# Glutathione transferase (APZ42_019994) in Daphnia magna

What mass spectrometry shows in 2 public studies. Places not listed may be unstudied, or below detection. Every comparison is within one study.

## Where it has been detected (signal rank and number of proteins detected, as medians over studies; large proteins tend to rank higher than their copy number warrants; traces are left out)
* whole body | no. 250 of 4400 (1 study)
* whole organism | no. 590 of 2300 (1 study)
* gut | no. 1600 of 5000 (1 study)